Title: ALDH7A1, Aldehyde dehydrogenase (NAD(+)) in Gallus gallus

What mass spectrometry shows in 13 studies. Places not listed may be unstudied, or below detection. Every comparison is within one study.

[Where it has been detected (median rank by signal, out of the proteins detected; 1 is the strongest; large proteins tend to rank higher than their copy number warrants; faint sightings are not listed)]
• liver: no. 120 of 3300 (2 studies, 80 to 160)
• bursa of Fabricius (Gallus gallus with Reticuloendotheliosis virus): no. 210 of 5600 (1 study)
• skeletal muscle: no. 210 of 1000 (1 study)
• midbrain: no. 560 of 5800 (1 study)
• chondrogenic micromass culture: no. 570 of 5900 (1 study)
• brain: no. 1100 of 6300 (1 study)
• breast muscle: no. 390 of 840 (2 studies, 130 to 660)
• embryonic fibroblasts: no. 670 of 2300 (1 study)
• DT40 cells: no. 1500 of 5100 (2 studies, 900 to 2100)

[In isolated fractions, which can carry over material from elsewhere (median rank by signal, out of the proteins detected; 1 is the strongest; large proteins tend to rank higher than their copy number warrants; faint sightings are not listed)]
• pectoralis major muscle, sarcoplasmic reticulum: no. 240 of 1700 (1 study)

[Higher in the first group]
• day 15 vs day 1 of chondrogenic culture, in chondrogenic micromass cultures from chicken embryonic limb bud chondroprogenitor cells: 2.4-fold (n=3)
• day 6 vs day 1 of chondrogenic culture, in chondrogenic micromass cultures from chicken embryonic limb bud chondroprogenitor cells: 2.8-fold (n=3)

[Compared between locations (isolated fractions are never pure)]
• migrasomes (trypsin) vs cell body, in Gallus gallus embryo cells: 1.7-fold higher (n=2)